## PDLIM5 PDZ and LIM domain protein 5 in Homo sapiens (entries 1 to 243 of 1218)

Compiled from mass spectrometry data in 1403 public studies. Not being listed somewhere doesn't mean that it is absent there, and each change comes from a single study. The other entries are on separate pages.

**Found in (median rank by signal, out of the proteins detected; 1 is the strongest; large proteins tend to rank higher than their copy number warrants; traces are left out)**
* type 2 skeletal muscle fibers: no. 23 of 1900 (1 study)
* type 1 skeletal muscle fibers: no. 30 of 1900 (1 study)
* skeletal muscle interstitial fluid: no. 14 of 380 (1 study)
* bone marrow mesenchymal progenitor cells: no. 44 of 3500 (1 study)
* soleus muscle: no. 52 of 4700 (2 studies, 42 to 62)
* skeletal muscle fibers: no. 41 of 2200 (7 studies, 21 to 53)
* muscle-tendon tissue: no. 59 of 3000 (1 study)
* skeletal muscle: no. 55 of 2100 (17 studies, middle half 47 to 85)
* heart left ventricle: no. 84 of 3100 (5 studies, 56 to 190)
* left atrial appendage: no. 71 of 2200 (1 study)
* left ventricle: no. 110 of 5000 (5 studies, 72 to 170)
* cardiac organoids: no. 110 of 5200 (2 studies, 79 to 140)
* osteoblasts: no. 130 of 7100 (1 study)
* interventricular septum: no. 120 of 5400 (1 study)
* left atrium: no. 130 of 5300 (1 study)
* right atrium: no. 140 of 5200 (2 studies, 130 to 150)
* cultured breast cell line: no. 160 of 6900 (1 study)
* iPSC-derived cardiomyocytes: no. 140 of 4600 (8 studies, middle half 90 to 740)
* bronchial epithelial cells (Homo sapiens with Severe acute respiratory syndrome coronavirus 2): no. 160 of 5400 (1 study)
* right atrial appendage: no. 150 of 3900 (1 study)
* bone marrow mesenchymal stromal cells: no. 170 of 4800 (2 studies, 160 to 190)
* bronchial epithelial cells (Homo sapiens with Severe acute respiratory syndrome-related coronavirus): no. 180 of 5400 (1 study)
* glomerulus: no. 100 of 1600 (6 studies, 65 to 330)
* ARPE-19 cells: no. 220 of 6600 (2 studies, 160 to 280)
* bone marrow stromal cells: no. 150 of 2800 (2 studies, 92 to 210)
* fibroblasts (Homo sapiens with Murine respirovirus): no. 250 of 7300 (1 study)
* articular chondrocytes: no. 180 of 4000 (2 studies, 100 to 260)
* heart: no. 150 of 2400 (6 studies, 86 to 300)
* hTERT RPE-1 cells: no. 260 of 7100 (3 studies, 140 to 330)
* BJ-5ta cells: no. 240 of 6400 (1 study)
* HFFF2 cells: no. 260 of 6700 (1 study)
* menstrual blood-derived mesenchymal stem cells: no. 110 of 1300 (1 study)
* endothelial cells: no. 210 of 4300 (1 study)
* cartilage chondrocytes: no. 180 of 3100 (1 study)
* urothelial cells (Homo sapiens with BK polyomavirus): no. 290 of 7500 (1 study)
* iPSC-derived endothelial cells: no. 280 of 6700 (1 study)
* lentoid bodies: no. 310 of 8700 (1 study)
* right ventricle myocardium: no. 170 of 2600 (1 study)
* left ventricle myocardium: no. 180 of 2700 (3 studies, 91 to 190)
* tumor: no. 280 of 6200 (1 study)
* dental pulp stem cells: no. 240 of 4400 (1 study)
* urothelial cells: no. 310 of 7500 (1 study)
* valve interstitial cells: no. 310 of 7600 (1 study)
* coronary artery smooth muscle cells: no. 220 of 3600 (2 studies, 200 to 230)
* thoracic aorta: no. 300 of 6800 (1 study)
* pancreatic tumor: no. 260 of 5100 (4 studies, 140 to 360)
* hepatic stellate cells: no. 310 of 6400 (1 study)
* BLM cells: no. 350 of 7700 (1 study)
* kidney tubular epithelial cells: no. 400 of 9200 (1 study)
* mesangial cells: no. 350 of 6800 (1 study)
* spleen: no. 240 of 3200 (1 study)
* stem cell-derived cardiomyocyte aggregates: no. 270 of 4000 (1 study)
* SCC13 cells: no. 280 of 4400 (1 study)
* infrarenal aorta: no. 210 of 2300 (1 study)
* olfactory neuroepithelial cells: no. 240 of 2900 (1 study)
* brain organoids (Homo sapiens with Oropouche virus): no. 320 of 5200 (1 study)
* blood outgrowth endothelial cells: no. 400 of 8300 (1 study)
* trophectoderm stem cells: no. 240 of 3000 (1 study)
* HFFF-TERT fibroblasts (Homo sapiens with human cytomegalovirus): no. 340 of 5800 (1 study)
* LX-2 cells: no. 390 of 7300 (2 studies, 180 to 600)
* Hep3B2.1-7 cells: no. 370 of 6600 (1 study)
* myocardium: no. 240 of 2800 (1 study)
* A-498 cells: no. 340 of 5300 (2 studies, 270 to 410)
* pancreatic tumor stroma: no. 200 of 1900 (1 study)
* cardiac microtissue: no. 270 of 3300 (1 study)
* glomeruli: no. 160 of 1200 (4 studies, 81 to 260)
* liver endothelial cells: no. 440 of 8400 (1 study)
* cardiac fibroblasts: no. 270 of 3200 (2 studies, 230 to 320)
* cortex-derived Silk-Ovarioids: no. 120 of 580 (1 study)
* 1321N1 cells: no. 520 of 11000 (1 study)
* C-28/I2 cells: no. 320 of 3800 (1 study)
* HPAC cells: no. 250 of 2400 (3 studies, 190 to 310)
* myoblasts (Homo sapiens with Zika virus): no. 300 of 3300 (1 study)
* SNU-C5 cells (Homo sapiens with Escherichia coli): no. 500 of 9100 (1 study)
* luminal progenitor cells: no. 400 of 5800 (1 study)
* BT-549 cells: no. 400 of 5900 (4 studies, 370 to 510)
* meibomian gland carcinoma cells: no. 320 of 3800 (1 study)
* A549-hACE2 cells: no. 430 of 6700 (1 study)
* A549-hACE2 cells (Homo sapiens with Severe acute respiratory syndrome coronavirus 2): no. 440 of 6700 (1 study)
* 1BR3-hTERT cells: no. 460 of 7400 (1 study)
* BJ fibroblasts: no. 270 of 2500 (1 study)
* platelets: no. 300 of 3100 (7 studies, 150 to 530)
* astrocytes: no. 340 of 4000 (3 studies, 330 to 460)
* OECM-1 cells: no. 450 of 6700 (1 study)
* limbal epithelial stem cells: no. 350 of 4100 (1 study)
* medulla-derived Silk-Ovarioids: no. 130 of 580 (1 study)
* coronary artery endothelial cells: no. 350 of 3900 (4 studies, 250 to 440)
* A549 cells (Homo sapiens with Simian adenovirus Y25 with Severe acute respiratory syndrome coronavirus 2): no. 440 of 6400 (1 study)
* cholangiocytes: no. 480 of 7500 (1 study)
* iPSC-derived retinal pigment epithelium: no. 490 of 7600 (1 study)
* Hs68 cells: no. 190 of 1200 (1 study)
* neuroepithelial stem cells: no. 320 of 3200 (1 study)
* SNU-C5 cells: no. 510 of 8000 (1 study)
* KGN cells: no. 370 of 4100 (3 studies, 120 to 440)
* intestine: no. 270 of 2200 (1 study)
* aortic endothelial cells: no. 460 of 6100 (2 studies, 420 to 500)
* brain endothelial cells: no. 540 of 8500 (1 study)
* synovial fibroblasts: no. 270 of 2200 (3 studies, 160 to 380)
* endothelial colony forming cells: no. 540 of 8300 (1 study)
* HFF-1 cells (Homo sapiens with Monkeypox virus): no. 330 of 3000 (1 study)
* ECRF24 cells: no. 340 of 3300 (1 study)
* AsPC-1 cells: no. 380 of 4000 (3 studies, 370 to 470)
* H226 cells: no. 340 of 3100 (1 study)
* femoral artery: no. 360 of 3600 (1 study)
* bronchial epithelial cells: no. 370 of 3700 (3 studies, 210 to 1200)
* mesenchymal stem cells: no. 420 of 4800 (4 studies, 200 to 950)
* iPSC-derived cardiac cells: no. 510 of 6800 (1 study)
* SNU-423 cells: no. 500 of 6600 (1 study)
* internal thoracic artery endothelial cells: no. 340 of 3000 (1 study)
* CFPAC-1 cells: no. 290 of 2200 (2 studies, 250 to 340)
* HBEC3-KT cells: no. 430 of 4600 (1 study)
* cancer-associated fibroblasts: no. 520 of 6700 (2 studies, 270 to 770)
* granulosa cells: no. 400 of 4000 (4 studies, 110 to 620)
* SW48 cells: no. 370 of 3400 (1 study)
* brain microvascular endothelial cells: no. 450 of 4900 (5 studies, 390 to 1100)
* HUVEC: no. 500 of 6000 (7 studies, 97 to 680)
* low-grade serous ovarian carcinoma cell lines: no. 480 of 5500 (1 study)
* RPE1 cells: no. 360 of 3000 (5 studies, 200 to 670)
* U-87 MG cells: no. 470 of 5200 (4 studies, 320 to 820)
* cardiac endothelial cells: no. 600 of 8400 (1 study)
* NCI-H1568 cells: no. 550 of 7200 (1 study)
* N/TERT keratinocytes: no. 450 of 4700 (1 study)
* HFF-1 cells (Homo sapiens with Human betaherpesvirus 5): no. 470 of 5100 (1 study)
* RPTEC/TERT1 cells: no. 380 of 3300 (2 studies, 360 to 400)
* renal proximal tubular epithelial cells: no. 570 of 7500 (1 study)
* RERF-LC-KJ cells: no. 380 of 3300 (1 study)
* LPS141 cells: no. 540 of 6600 (1 study)
* renal proximal tubular epithelial cells (Homo sapiens with BK polyomavirus): no. 580 of 7500 (1 study)
* dermal lymphatic endothelial cells: no. 460 of 4600 (1 study)
* VL-17A cells: no. 530 of 6100 (1 study)
* SW1990 cells: no. 570 of 7000 (1 study)
* blood platelets: no. 350 of 2600 (4 studies, 320 to 390)
* lung endothelial cells: no. 630 of 8500 (1 study)
* iPSC-derived myoblasts: no. 520 of 5700 (1 study)
* placenta barrier model: no. 580 of 7000 (1 study)
* kidney tubulointerstitium: no. 580 of 6800 (1 study)
* ABC-1 cells: no. 400 of 3300 (1 study)
* HFF-1 cells: no. 480 of 4700 (4 studies, 360 to 1100)
* aortic smooth muscle cells: no. 510 of 5300 (1 study)
* Hs 578T cells: no. 530 of 5600 (2 studies, 220 to 840)
* synovial membrane: no. 600 of 7000 (1 study)
* myoblasts: no. 370 of 2700 (2 studies, 290 to 450)
* LS180 cells: no. 750 of 11000 (1 study)
* QH cells: no. 430 of 3500 (1 study)
* umbilical vein endothelial cells: no. 470 of 4100 (6 studies, 250 to 1800)
* bone marrow mesenchymal stem cells: no. 460 of 4000 (3 studies, 350 to 710)
* HPNE cells: no. 520 of 4900 (1 study)
* liver sinusoidal endothelial cells: no. 610 of 6800 (1 study)
* hESC-derived organoids: no. 630 of 7200 (1 study)
* glioma stem cells: no. 620 of 7000 (3 studies, 430 to 2000)
* head and neck squamous cell carcinoma tumor: no. 740 of 9200 (1 study)
* kidney endothelial cells: no. 710 of 8500 (1 study)
* metastatic pancreatic ductal adenocarcinoma tumor: no. 650 of 7000 (1 study)
* MRC-5 cells (Homo sapiens with Simian adenovirus Y25 with Severe acute respiratory syndrome coronavirus 2): no. 600 of 5900 (1 study)
* AGS cells: no. 570 of 5300 (3 studies, 510 to 730)
* MDA-MB-231-LM2 cells: no. 590 of 5600 (1 study)
* testicular peritubular cells: no. 400 of 2600 (2 studies, 280 to 530)
* pancreatic stroma: no. 360 of 2000 (1 study)
* carotid atherosclerotic plaque: no. 440 of 3000 (2 studies, 210 to 670)
* NCI-H2030 cells: no. 600 of 5600 (2 studies, 490 to 720)
* H1944 cells: no. 420 of 2700 (1 study)
* cervical squamous cell carcinoma cells: no. 650 of 6300 (1 study)
* differentiated neurons: no. 460 of 3200 (1 study)
* retinal pigment epithelium: no. 690 of 7100 (1 study)
* WI-38 cells: no. 420 of 2500 (1 study)
* ovarian carcinoma: no. 550 of 4400 (1 study)
* oral squamous cell carcinoma: no. 560 of 4600 (1 study)
* NUGC-4 cells: no. 400 of 2300 (1 study)
* Huh7 cells: no. 680 of 6500 (14 studies, middle half 490 to 970)
* TIG-3 cells: no. 690 of 6700 (1 study)
* liver spheroids: no. 510 of 3700 (2 studies, 400 to 620)
* skin tumor: no. 680 of 6500 (1 study)
* Caco-2 cells (Homo sapiens with Severe acute respiratory syndrome coronavirus 2): no. 600 of 5100 (4 studies, 450 to 870)
* PNT1A cells: no. 620 of 5300 (1 study)
* iPSC-derived astrocytes (Homo sapiens with JC polyomavirus): no. 740 of 7600 (1 study)
* HPAF-II cells: no. 450 of 2700 (3 studies, 320 to 800)
* pluripotent stem cell-derived neurons: no. 550 of 4100 (1 study)
* NCI-H1650 cells: no. 500 of 3300 (1 study)
* bone marrow stromal stem cells: no. 530 of 3700 (1 study)
* SK-MEL-28 cells: no. 910 of 11000 (1 study)
* HFFF-TERT fibroblasts (Homo sapiens with Vaccinia virus): no. 730 of 6900 (2 studies, 610 to 860)
* mitral valve: no. 480 of 3000 (1 study)
* H4 neuroglioma cells: no. 520 of 3500 (1 study)
* LS1034 cells: no. 790 of 7900 (1 study)
* Huh7 cells (Homo sapiens with SARS coronavirus): no. 710 of 6500 (1 study)
* HLE-B3 cells: no. 610 of 4600 (1 study)
* astrocytes (Homo sapiens with Severe acute respiratory syndrome coronavirus 2): no. 670 of 5600 (1 study)
* placental villi: no. 510 of 3200 (1 study)
* osteosarcoma cells: no. 760 of 7100 (1 study)
* HUVEC-CS cells: no. 690 of 5900 (1 study)
* ocular surface: no. 360 of 1600 (1 study)
* iPSC-derived cardioids: no. 610 of 4600 (1 study)
* GSC456 glioblastoma stem cells: no. 760 of 7000 (1 study)
* Flp-In 293 cells: no. 800 of 7700 (1 study)
* bone marrow-derived mesenchymal stromal cells: no. 230 of 650 (1 study)
* glioblastoma stem cells: no. 530 of 3400 (1 study)
* A549 cells (Homo sapiens with Influenza B virus): no. 670 of 5300 (1 study)
* SK-MEL-147 cells: no. 820 of 8000 (1 study)
* HFE145 cells: no. 450 of 2400 (1 study)
* placental villi (Homo sapiens with Zika virus): no. 520 of 3200 (1 study)
* skull bone marrow: no. 610 of 4300 (1 study)
* mammary epithelial and breast cancer cell lines: no. 610 of 4300 (1 study)
* intestinal organoid monolayers (Homo sapiens with microbial community): no. 740 of 6300 (1 study)
* HFFF-TERT fibroblasts: no. 770 of 6900 (2 studies, 660 to 880)
* pancreatic duct-like organoids: no. 670 of 5200 (2 studies, 650 to 690)
* WM-266-4 cells: no. 460 of 2500 (1 study)
* gastric tumor stroma: no. 370 of 1500 (1 study)
* HPDE cells: no. 470 of 2500 (1 study)
* NCI-H1975 cells: no. 700 of 5500 (2 studies, 660 to 730)
* outer foreskin: no. 230 of 600 (1 study)
* OKF6/TERT1 cells: no. 610 of 4100 (1 study)
* HFFF2 cells (Homo sapiens with Human betaherpesvirus 5): no. 780 of 6800 (1 study)
* ovarian tumor: no. 810 of 7300 (3 studies, 440 to 1600)
* pleura: no. 710 of 5500 (1 study)
* SNU-387 cells: no. 760 of 6300 (2 studies, 710 to 800)
* HEK293 Flp-In cells: no. 880 of 8400 (1 study)
* A549-ACE2 cells (Homo sapiens with Severe acute respiratory syndrome-related coronavirus): no. 720 of 5700 (1 study)
* inner foreskin: no. 230 of 580 (1 study)
* jejunal enterocytes: no. 750 of 6200 (1 study)
* MKN45 cells: no. 470 of 2400 (1 study)
* prostate: no. 480 of 2500 (3 studies, 290 to 1500)
* SaOS-2 cells: no. 800 of 7000 (1 study)
* myotubes: no. 480 of 2500 (3 studies, 480 to 1100)
* keratinocytes: no. 620 of 4100 (6 studies, 150 to 870)
* Caco-2 cells: no. 680 of 4900 (6 studies, 450 to 930)
* A549 cells: no. 770 of 6200 (32 studies, middle half 580 to 920)
* PL45 cells: no. 490 of 2500 (1 study)
* colon submucosa/wall: no. 540 of 3000 (1 study)
* A549 cells (Homo sapiens with Influenza A virus): no. 830 of 7100 (4 studies, 520 to 1800)
* AC16 cells (Homo sapiens with Severe acute respiratory syndrome coronavirus 2): no. 660 of 4400 (1 study)
* Hs 766T cells: no. 490 of 2400 (2 studies, 470 to 510)
* MDA-MB-231 cells: no. 660 of 4300 (38 studies, middle half 460 to 960)
* primary hepatocytes: no. 700 of 4900 (3 studies, 640 to 750)
* trophoblast stem cells: no. 720 of 5200 (2 studies, 230 to 1200)
* pancreatic tumor epithelium: no. 560 of 3200 (1 study)
* pancreatic neuroendocrine neoplasm: no. 840 of 7000 (1 study)
* prostate tumor xenograft: no. 390 of 1500 (1 study)
* A673 cells: no. 780 of 5900 (2 studies, 550 to 1000)
* VCaP cells: no. 810 of 6300 (2 studies, 690 to 930)
* PSN1 cells: no. 970 of 8900 (1 study)
* DLD-1 cells: no. 640 of 3800 (9 studies, middle half 520 to 1200)
* fibroblasts: no. 780 of 5700 (6 studies, 250 to 1200)
* nasal epithelium ALI culture (Homo sapiens with Severe acute respiratory syndrome coronavirus 2): no. 680 of 4300 (1 study)